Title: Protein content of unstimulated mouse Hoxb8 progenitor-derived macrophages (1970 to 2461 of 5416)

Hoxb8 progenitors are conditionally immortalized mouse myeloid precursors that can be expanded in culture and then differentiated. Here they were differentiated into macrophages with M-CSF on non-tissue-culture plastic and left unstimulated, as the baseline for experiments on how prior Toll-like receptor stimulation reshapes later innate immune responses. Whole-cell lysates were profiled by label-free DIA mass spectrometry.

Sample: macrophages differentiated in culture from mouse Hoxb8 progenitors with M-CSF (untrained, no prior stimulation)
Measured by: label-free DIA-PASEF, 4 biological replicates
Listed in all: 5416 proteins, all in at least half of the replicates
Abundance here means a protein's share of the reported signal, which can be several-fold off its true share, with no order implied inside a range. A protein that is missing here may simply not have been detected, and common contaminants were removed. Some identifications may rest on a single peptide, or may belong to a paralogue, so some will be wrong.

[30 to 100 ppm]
symbol	name
1600014C10Rik	
2310022A10Rik	
Aak1	AP2-associated protein kinase 1
Aatf	Protein AATF
Abcf2	ATP-binding cassette sub-family F member 2
Acadvl	Very long-chain specific acyl-CoA dehydrogenase, mitochondrial
Acp6	Lysophosphatidic acid phosphatase type 6
Actl6a	Actin-like protein 6A
Actr10	Actin-related protein 10
Add1	Alpha-adducin
Adi1	Acireductone dioxygenase
Adsl	Adenylosuccinate lyase
Agk	Acylglycerol kinase, mitochondrial
Ago2	Protein argonaute-2
Ahctf1	Protein ELYS
Akr1b10	
Akr1c19	
Akt1	RAC-alpha serine/threonine-protein kinase
Aldh1b1	Aldehyde dehydrogenase X, mitochondrial
Ampd3	AMP deaminase 3
Ankrd13a	Ankyrin repeat domain-containing protein 13A
Ankrd36	
Apaf1	Apoptotic protease-activating factor 1
Arf5	ADP-ribosylation factor 5
Arfgap1	ADP-ribosylation factor GTPase-activating protein 1
Arfgap2	ADP-ribosylation factor GTPase-activating protein 2
Arfgap3	ADP-ribosylation factor GTPase-activating protein 3
Arhgap4	
Arhgef2	Rho guanine nucleotide exchange factor 2
Arhgef6	Rho guanine nucleotide exchange factor 6
Atl2	Atlastin-2
Atp1a3	Sodium/potassium-transporting ATPase subunit alpha-3
Atp6ap2	Renin receptor
Atrx	Transcriptional regulator ATRX
Atxn10	Ataxin-10
Auh	Methylglutaconyl-CoA hydratase, mitochondrial
Aup1	Lipid droplet-regulating VLDL assembly factor AUP1
Bcl2l13	Bcl-2-like protein 13
Bcl7b	B-cell CLL/lymphoma 7 protein family member B
Bpnt1	3'(2'),5'-bisphosphate nucleotidase 1
Brix1	Ribosome biogenesis protein BRX1 homolog
Bst2	Bone marrow stromal antigen 2
Btf3l4	Transcription factor BTF3 homolog 4
Cab39	Calcium-binding protein 39
Card9	Caspase recruitment domain-containing protein 9
Cbr3	Carbonyl reductase [NADPH] 3
Cbr4	3-oxoacyl-[acyl-carrier-protein] reductase
Cc2d1b	Coiled-coil and C2 domain-containing protein 1B
Ccar1	Cell division cycle and apoptosis regulator protein 1
Ccar2	Cell cycle and apoptosis regulator protein 2
Ccdc86	Coiled-coil domain-containing protein 86
Ccdc88a	Girdin
Ccs	Copper chaperone for superoxide dismutase
Cd300lf	CMRF35-like molecule 1
Cd37	Leukocyte antigen CD37
Cd81	CD81 antigen
Cdk18	Cyclin-dependent kinase 18
Cdk6	Cyclin-dependent kinase 6
Cep85	Centrosomal protein of 85 kDa
Cers6	Ceramide synthase 6
Chmp1a	Charged multivesicular body protein 1a
Chmp1b2	Charged multivesicular body protein 1B2
Chmp6	Charged multivesicular body protein 6
Cirbp	Cold-inducible RNA-binding protein
Cln5	Bis(monoacylglycero)phosphate synthase CLN5
Clpp	ATP-dependent Clp protease proteolytic subunit, mitochondrial
Clybl	Citramalyl-CoA lyase, mitochondrial
Cnn2	Calponin-2
Cnpy2	Protein canopy homolog 2
Cnpy4	Protein canopy homolog 4
Cntln	Centlein
Commd4	COMM domain-containing protein 4
Commd6	COMM domain-containing protein 6
Commd7	COMM domain-containing protein 7
Commd8	COMM domain-containing protein 8
Cops3	COP9 signalosome complex subunit 3
Cops6	COP9 signalosome complex subunit 6
Cox20	Cytochrome c oxidase assembly protein COX20, mitochondrial
Cpd	Carboxypeptidase D
Cpne1	Copine-1
Cpne2	Copine-2
Cpq	Carboxypeptidase Q
Cpt2	Carnitine O-palmitoyltransferase 2, mitochondrial
Crat	Carnitine O-acetyltransferase
Cryz	Quinone oxidoreductase
Csf1	Macrophage colony-stimulating factor 1
Ctbp2	C-terminal-binding protein 2
Ctbs	Di-N-acetylchitobiase
Ctnnbl1	Beta-catenin-like protein 1
Cul3	Cullin-3
Cux1	
Cyba	Cytochrome b-245 light chain
Cyp51a1	Lanosterol 14-alpha demethylase
Czib	CXXC motif containing zinc binding protein
Ddhd1	Phospholipase DDHD1
Ddx3y	ATP-dependent RNA helicase DDX3Y
Ddx41	Probable ATP-dependent RNA helicase DDX41
Dera	Deoxyribose-phosphate aldolase
Dhcr24	Delta(24)-sterol reductase
Dhcr7	7-dehydrocholesterol reductase
Dhdh	Trans-1,2-dihydrobenzene-1,2-diol dehydrogenase
Dhrs3	Short-chain dehydrogenase/reductase 3
Dhrs4	Dehydrogenase/reductase SDR family member 4
Dip2b	Disco-interacting protein 2 homolog B
Dlgap4	Disks large-associated protein 4
Dnajc9	DnaJ homolog subfamily C member 9
Dnase1l1	Deoxyribonuclease-1-like 1
Dnm3	Dynamin-3
Dnmt1	DNA (cytosine-5)-methyltransferase 1
Dock7	Dedicator of cytokinesis protein 7
Dok1	Docking protein 1
Dpy30	Protein dpy-30 homolog
Drg2	Developmentally-regulated GTP-binding protein 2
Dtx3l	E3 ubiquitin-protein ligase DTX3L
Ebna1bp2	Probable rRNA-processing protein EBP2
Eci2	Enoyl-CoA delta isomerase 2
Ecpas	Proteasome adapter and scaffold protein ECM29
Eif1	Eukaryotic translation initiation factor 1
Eif2s3x	Eukaryotic translation initiation factor 2 subunit 3, X-linked
Eif3f	Eukaryotic translation initiation factor 3 subunit F
Eif3m	Eukaryotic translation initiation factor 3 subunit M
Eloa	Elongin-A
Emc1	ER membrane protein complex subunit 1
Emc3	ER membrane protein complex subunit 3
Emc8	ER membrane protein complex subunit 8
Eno3	Beta-enolase
Ergic1	Endoplasmic reticulum-Golgi intermediate compartment protein 1
Erlin1	Erlin-1
Esyt2	Extended synaptotagmin-2
Exoc1	Exocyst complex component 1
Exoc2	Exocyst complex component 2
Exosc6	Exosome complex component MTR3
Fads1	Acyl-CoA (8-3)-desaturase
Faf2	FAS-associated factor 2
Fam107b	Protein FAM107B
Fam136a	Protein FAM136A
Fam50a	Protein FAM50A
Fcgr4	Low affinity immunoglobulin gamma Fc region receptor III-A
Fcho2	F-BAR domain only protein 2
Fkbp5	Peptidyl-prolyl cis-trans isomerase FKBP5
Fmo5	Flavin-containing monooxygenase 5
Fnta	Protein farnesyltransferase/geranylgeranyltransferase type-1 subunit alpha
Fuca1	Tissue alpha-L-fucosidase
Fyttd1	UAP56-interacting factor
Gabarapl2	Gamma-aminobutyric acid receptor-associated protein-like 2
Galc	Galactocerebrosidase
Galk1	Galactokinase
Galnt2	Polypeptide N-acetylgalactosaminyltransferase 2
Gamt	Guanidinoacetate N-methyltransferase
Gapvd1	GTPase-activating protein and VPS9 domain-containing protein 1
Gatad2a	Transcriptional repressor p66 alpha
Gcdh	Glutaryl-CoA dehydrogenase, mitochondrial
Gdpd1	Lysophospholipase D GDPD1
Git2	ARF GTPase-activating protein GIT2
Gnl3	Guanine nucleotide-binding protein-like 3
Golga3	Golgin subfamily A member 3
Golga4	Golgin subfamily A member 4
Gpcpd1	Glycerophosphocholine phosphodiesterase GPCPD1
Gphn	Gephyrin
Gps1	COP9 signalosome complex subunit 1
Gsk3b	Glycogen synthase kinase-3 beta
Gstp1	Glutathione S-transferase P 1
Gtf2f2	General transcription factor IIF subunit 2
Gtpbp4	GTP-binding protein 4
H2-K1	
Hagh	Hydroxyacylglutathione hydrolase, mitochondrial
Has1	Hyaluronan synthase 1
Hdac1	Histone deacetylase 1
Hdhd2	Haloacid dehalogenase-like hydrolase domain-containing protein 2
Hibch	3-hydroxyisobutyryl-CoA hydrolase, mitochondrial
Hmbs	Porphobilinogen deaminase
Hnmt	Histamine N-methyltransferase
Hook2	Protein Hook homolog 2
Hpgds	Hematopoietic prostaglandin D synthase
Hps5	BLOC-2 complex member HPS5
Hras	GTPase HRas
Hs2st1	Heparan sulfate 2-O-sulfotransferase 1
Hspbp1	Hsp70-binding protein 1
Ifi207	
Ifi30	Gamma-interferon-inducible lysosomal thiol reductase
Igf1	Insulin-like growth factor 1
Igf2r	Cation-independent mannose-6-phosphate receptor
Ikbkg	NF-kappa-B essential modulator
Il16	Pro-interleukin-16
Ilvbl	2-hydroxyacyl-CoA lyase 2
Impdh1	Inosine-5'-monophosphate dehydrogenase 1
Inppl1	Phosphatidylinositol 3,4,5-trisphosphate 5-phosphatase 2
Irgm1	Immunity-related GTPase family M protein 1
Isg15	Ubiquitin-like protein ISG15
Isyna1	Inositol-3-phosphate synthase 1
Itga5	Integrin alpha-5
Itgb5	Integrin beta-5
Iws1	Protein IWS1 homolog
Jtb	Protein JTB
Jun	Transcription factor Jun
Kif13a	Kinesin-like protein KIF13A
Kif16b	Kinesin-like protein KIF16B
Kif2a	Kinesin-like protein KIF2A
Kif3a	Kinesin-like protein KIF3A
Kif3b	Kinesin-like protein KIF3B
Klc2	Kinesin light chain 2
Kmt2d	Histone-lysine N-methyltransferase 2D
Kpna4	Importin subunit alpha-3
Ktn1	Kinectin
Lamtor5	Ragulator complex protein LAMTOR5
Larp1	La-related protein 1
Lcp2	Lymphocyte cytosolic protein 2
Lgals9	Galectin-9
Lilrb3	
Limd2	LIM domain-containing protein 2
Lrrc47	Leucine-rich repeat-containing protein 47
Lrrfip2	Leucine-rich repeat flightless-interacting protein 2
Ly6e	Lymphocyte antigen 6E
Lztfl1	Leucine zipper transcription factor-like protein 1
Maged2	
Mak16	Protein MAK16 homolog
Map1s	Microtubule-associated protein 1S
Mapkapk2	MAP kinase-activated protein kinase 2
Mars1	Methionine--tRNA ligase, cytoplasmic
Mccc2	Methylcrotonoyl-CoA carboxylase beta chain, mitochondrial
Mcm5	DNA replication licensing factor MCM5
Mcm7	DNA replication licensing factor MCM7
Mdp1	Magnesium-dependent phosphatase 1
Mgll	Monoglyceride lipase
Mia2	Melanoma inhibitory activity protein 2
Mki67	Proliferation marker protein Ki-67
Mlec	Malectin
Mocos	Molybdenum cofactor sulfurase
Mrpl11	Large ribosomal subunit protein uL11m
Mrpl2	Large ribosomal subunit protein uL2m
Mrpl27	Large ribosomal subunit protein bL27m
Mrpl45	Large ribosomal subunit protein mL45
Mrpl46	Large ribosomal subunit protein mL46
Mrpl57	Large ribosomal subunit protein mL63
Mrps15	Small ribosomal subunit protein uS15m
Mrps16	Small ribosomal subunit protein bS16m
Mrps22	Small ribosomal subunit protein mS22
Mrps25	Small ribosomal subunit protein mS25
Mrps35	Small ribosomal subunit protein mS35
Mrps7	Small ribosomal subunit protein uS7m
Mrps9	Small ribosomal subunit protein uS9m
Mrto4	mRNA turnover protein 4 homolog
Mtmr6	Phosphatidylinositol-3,5-bisphosphate 3-phosphatase MTMR6
Mtmr9	Myotubularin-related protein 9
Mtrex	Exosome RNA helicase MTR4
Myo6	Unconventional myosin-VI
Nat10	RNA cytidine acetyltransferase
Naxd	ATP-dependent (S)-NAD(P)H-hydrate dehydratase
Nck1	SH2/SH3 adapter protein Nck1
Ncoa5	Nuclear receptor coactivator 5
Ndufa9	NADH dehydrogenase [ubiquinone] 1 alpha subcomplex subunit 9, mitochondrial
Ndufs3	NADH dehydrogenase [ubiquinone] iron-sulfur protein 3, mitochondrial
Ndufv3	NADH dehydrogenase [ubiquinone] flavoprotein 3, mitochondrial
Necap1	Adaptin ear-binding coat-associated protein 1
Nedd4l	E3 ubiquitin-protein ligase NEDD4-like
Nenf	Neudesin
Nfs1	Cysteine desulfurase
Nit1	Deaminated glutathione amidase
Nme1	Nucleoside diphosphate kinase A
Nomo1	BOS complex subunit NOMO1
Npepl1	Probable aminopeptidase NPEPL1
Nsa2	Ribosome biogenesis protein NSA2 homolog
Nudt21	Cleavage and polyadenylation specificity factor subunit 5
Nudt5	ADP-sugar pyrophosphatase
Nudt9	ADP-ribose pyrophosphatase, mitochondrial
Nufip2	FMR1-interacting protein NUFIP2
Numbl	Numb-like protein
Nup133	Nuclear pore complex protein Nup133
Nup214	Nuclear pore complex protein Nup214
Nup37	Nucleoporin Nup37
Nup50	Nuclear pore complex protein Nup50
Nup58	Nucleoporin p58/p45
Nup85	Nuclear pore complex protein Nup85
Nup98	Nuclear pore complex protein Nup98-Nup96
Nxf1	Nuclear RNA export factor 1
Olfr180	
Osbpl11	Oxysterol-binding protein-related protein 11
Osgep	tRNA N6-adenosine threonylcarbamoyltransferase
P2rx7	P2X purinoceptor 7
P4ha1	Prolyl 4-hydroxylase subunit alpha-1
Pabpc4	
Paf1	RNA polymerase II-associated factor 1 homolog
Pctp	Phosphatidylcholine transfer protein
Pde6d	Retinal rod rhodopsin-sensitive cGMP 3',5'-cyclic phosphodiesterase subunit delta
Pdk1	[Pyruvate dehydrogenase (acetyl-transferring)] kinase isozyme 1, mitochondrial
Pds5a	Sister chromatid cohesion protein PDS5 homolog A
Pdxdc1	Pyridoxal-dependent decarboxylase domain-containing protein 1
Pes1	Pescadillo homolog
Pex14	Peroxisomal membrane protein PEX14
Pfas	Phosphoribosylformylglycinamidine synthase
Pfn3	Profilin-3
Pgm2	Phosphopentomutase
Pid1	PTB-containing, cubilin and LRP1-interacting protein
Pik3r1	Phosphatidylinositol 3-kinase regulatory subunit alpha
Pin4	Peptidyl-prolyl cis-trans isomerase NIMA-interacting 4
Pip4k2b	Phosphatidylinositol 5-phosphate 4-kinase type-2 beta
Pip4p2	Type 2 phosphatidylinositol 4,5-bisphosphate 4-phosphatase
Pip5k1c	Phosphatidylinositol 4-phosphate 5-kinase type-1 gamma
Plekhf2	Pleckstrin homology domain-containing family F member 2
Plekho1	Pleckstrin homology domain-containing family O member 1
Pmvk	Phosphomevalonate kinase
Pofut1	GDP-fucose protein O-fucosyltransferase 1
Poldip3	Polymerase delta-interacting protein 3
Polr2e	DNA-directed RNA polymerases I, II, and III subunit RPABC1
Ppid	Peptidyl-prolyl cis-trans isomerase D
Ppig	Peptidyl-prolyl cis-trans isomerase G
Ppm1b	Protein phosphatase 1B
Ppm1g	Protein phosphatase 1G
Ppm1h	Protein phosphatase 1H
Ppp1cb	Serine/threonine-protein phosphatase PP1-beta catalytic subunit
Ppp1r10	Serine/threonine-protein phosphatase 1 regulatory subunit 10
Ppp1r12a	Protein phosphatase 1 regulatory subunit 12A
Ppp2r5a	Serine/threonine-protein phosphatase 2A 56 kDa regulatory subunit alpha isoform
Ppp2r5c	Serine/threonine-protein phosphatase 2A 56 kDa regulatory subunit gamma isoform
Ppp2r5d	
Ppt2	Lysosomal thioesterase PPT2
Pqbp1	Polyglutamine-binding protein 1
Prkab1	5'-AMP-activated protein kinase subunit beta-1
Prkacb	cAMP-dependent protein kinase catalytic subunit beta
Prmt1	Protein arginine N-methyltransferase 1
Prorsd1	Prolyl-tRNA synthetase associated domain-containing protein 1
Prpf3	U4/U6 small nuclear ribonucleoprotein Prp3
Prpf4b	
Prrc1	Protein PRRC1
Prrc2c	Protein PRRC2C
Psmb2	Proteasome subunit beta type-2
Psmb5	Proteasome subunit beta type-5
Ptcd3	Small ribosomal subunit protein mS39
Ptgr2	Prostaglandin reductase 2
Ptpn1	Tyrosine-protein phosphatase non-receptor type 1
Ptpn11	Tyrosine-protein phosphatase non-receptor type 11
Ptpn23	Tyrosine-protein phosphatase non-receptor type 23
Ptpn7	Tyrosine-protein phosphatase non-receptor type 7
Ptprj	Receptor-type tyrosine-protein phosphatase eta
Pts	6-pyruvoyl tetrahydrobiopterin synthase
Pum3	Pumilio homolog 3
Pxn	Paxillin
Pycr3	Pyrroline-5-carboxylate reductase 3
Rab37	Ras-related protein Rab-37
Rab3gap2	Rab3 GTPase-activating protein non-catalytic subunit
Rab3il1	Guanine nucleotide exchange factor for Rab-3A
Rab5a	Ras-related protein Rab-5A
Rabep1	Rab GTPase-binding effector protein 1
Rabep2	Rab GTPase-binding effector protein 2
Rad23a	UV excision repair protein RAD23 homolog A
Rad50	DNA repair protein RAD50
Ranbp3	Ran-binding protein 3
Raph1	
Rasa4	Ras GTPase-activating protein 4
Rbm25	RNA-binding protein 25
Rbm28	RNA-binding protein 28
Rbm42	RNA-binding protein 42
Rbm47	RNA-binding protein 47
Rexo5	
Rhob	Rho-related GTP-binding protein RhoB
Rhot1	Mitochondrial Rho GTPase 1
Rnasel	2-5A-dependent ribonuclease
Rnmt	mRNA cap guanine-N(7) methyltransferase
Romo1	Reactive oxygen species modulator 1
Rpf2	Ribosome production factor 2 homolog
Rps6ka1	Ribosomal protein S6 kinase alpha-1
Rrp1b	Ribosomal RNA processing protein 1 homolog B
Rrs1	Ribosome biogenesis regulatory protein homolog
Rufy3	Protein RUFY3
Sar1b	Small COPII coat GTPase SAR1B
Sash1	SAM and SH3 domain-containing protein 1
Scaf11	
Scamp3	Secretory carrier-associated membrane protein 3
Scarb2	Lysosome membrane protein 2
Scyl1	N-terminal kinase-like protein
Sec23b	Protein transport protein Sec23B
Sec24d	
Sec63	Translocation protein SEC63 homolog
Selenof	Selenoprotein F
Sephs1	Selenide, water dikinase 1
Serping1	Plasma protease C1 inhibitor
Setd3	Actin-histidine N-methyltransferase
Sf3b6	Splicing factor 3B subunit 6
Sh3glb2	Endophilin-B2
Sin3a	Paired amphipathic helix protein Sin3a
Slc27a1	Long-chain fatty acid transport protein 1
Slc27a4	Long-chain fatty acid transport protein 4
Slc30a1	Proton-coupled zinc antiporter SLC30A1
Slc37a2	Glucose-6-phosphate exchanger SLC37A2
Slc44a2	Choline transporter-like protein 2
Slirp	SRA stem-loop-interacting RNA-binding protein, mitochondrial
Sltm	SAFB-like transcription modulator
Smap2	Stromal membrane-associated protein 2
Smarca4	SWI/SNF-related matrix-associated actin-dependent regulator of chromatin subfamily A member 4
Smarce1	SWI/SNF-related matrix-associated actin-dependent regulator of chromatin subfamily E member 1
Smndc1	Survival of motor neuron-related-splicing factor 30
Snap47	Synaptosomal-associated protein 47
Snapc4	snRNA-activating protein complex subunit 4
Sos2	Son of sevenless homolog 2
Spi1	Transcription factor PU.1
Spp1	Osteopontin
Spryd7	SPRY domain-containing protein 7
Srpra	Signal recognition particle receptor subunit alpha
Srsf4	Serine/arginine-rich splicing factor 4
Ssbp1	Single-stranded DNA-binding protein, mitochondrial
Stam	Signal transducing adapter molecule 1
Stat3	Signal transducer and activator of transcription 3
Stk10	Serine/threonine-protein kinase 10
Strn	Striatin
Stub1	E3 ubiquitin-protein ligase CHIP
Stx17	Syntaxin-17
Stx18	Syntaxin-18
Stx19	Syntaxin-19
Stx8	Syntaxin-8
Stxbp5	Syntaxin-binding protein 5
Sumf1	Formylglycine-generating enzyme
Supt5h	Transcription elongation factor SPT5
Surf6	Surfeit locus protein 6
Synj1	Synaptojanin-1
Syvn1	E3 ubiquitin-protein ligase synoviolin
Tacc1	Transforming acidic coiled-coil-containing protein 1
Taco1	Translational activator of cytochrome c oxidase 1
Taf15	
Tapbp	Tapasin
Tatdn1	Deoxyribonuclease TATDN1
Tbc1d15	TBC1 domain family member 15
Tbc1d4	TBC1 domain family member 4
Tbxas1	Thromboxane-A synthase
Tcerg1	Transcription elongation regulator 1
Tec	Tyrosine-protein kinase Tec
Tfe3	Transcription factor E3
Tfeb	Transcription factor EB
Thoc5	THO complex subunit 5 homolog
Thyn1	Thymocyte nuclear protein 1
Tm9sf4	Transmembrane 9 superfamily member 4
Tmed4	Transmembrane emp24 domain-containing protein 4
Tmem43	Transmembrane protein 43
Tmem87a	Transmembrane protein 87A
Tmlhe	Trimethyllysine dioxygenase, mitochondrial
Tnpo1	Transportin-1
Tor4a	Torsin-4A
Tprkb	EKC/KEOPS complex subunit Tprkb
Tra2b	Transformer-2 protein homolog beta
Tradd	Tumor necrosis factor receptor type 1-associated DEATH domain protein
Trappc12	Trafficking protein particle complex subunit 12
Trappc2l	Trafficking protein particle complex subunit 2-like protein
Trappc4	Trafficking protein particle complex subunit 4
Trappc8	
Trex1	Three-prime repair exonuclease 1
Trim46	Tripartite motif-containing protein 46
Trip11	
Tsc2	Tuberin
Tsnax	Translin-associated protein X
Ttc38	Tetratricopeptide repeat protein 38
Tuba4a	Tubulin alpha-4A chain
Tubd1	Tubulin delta chain
Txnrd2	Thioredoxin reductase 2, mitochondrial
Uba3	NEDD8-activating enzyme E1 catalytic subunit
Ube2b	Ubiquitin-conjugating enzyme E2 B
Ube2c	Ubiquitin-conjugating enzyme E2 C
Ube2v2	Ubiquitin-conjugating enzyme E2 variant 2
Ubr5	E3 ubiquitin-protein ligase UBR5
Ufc1	Ubiquitin-fold modifier-conjugating enzyme 1
Ufl1	E3 UFM1-protein ligase 1
Ugdh	UDP-glucose 6-dehydrogenase
Umps	Uridine 5'-monophosphate synthase
Uqcrh	Cytochrome b-c1 complex subunit 6, mitochondrial
Use1	Vesicle transport protein USE1
Usp39	Ubiquitin carboxyl-terminal hydrolase 39
Usp7	Ubiquitin carboxyl-terminal hydrolase 7
Vamp7	Vesicle-associated membrane protein 7
Vav1	Proto-oncogene vav
Vmp1	Vacuole membrane protein 1
Vps37c	Vacuolar protein sorting-associated protein 37C
Vps45	Vacuolar protein sorting-associated protein 45
Vps50	Syndetin
Vrk2	Serine/threonine-protein kinase VRK2
Washc5	WASH complex subunit 5
Wdr12	Ribosome biogenesis protein WDR12
Wdr26	WD repeat-containing protein 26
Wwp1	NEDD4-like E3 ubiquitin-protein ligase WWP1
Xrcc1	DNA repair protein XRCC1
Xrn2	5'-3' exoribonuclease 2
Yme1l1	ATP-dependent zinc metalloprotease YME1L1
Ythdf2	YTH domain-containing family protein 2
Ythdf3	YTH domain-containing family protein 3
Zbtb7a	Zinc finger and BTB domain-containing protein 7A
Zc3h15	Zinc finger CCCH domain-containing protein 15
Zc3h18	Zinc finger CCCH domain-containing protein 18
Zc3hav1	Zinc finger CCCH-type antiviral protein 1
Zeb2	Zinc finger E-box-binding homeobox 2
Zfpl1	Zinc finger protein-like 1
Zfr	Zinc finger RNA-binding protein
Zfyve21	Zinc finger FYVE domain-containing protein 21
Znf22	Zinc finger protein 22
Zpr1	Zinc finger protein ZPR1
Zzef1	Zinc finger ZZ-type and EF-hand domain-containing protein 1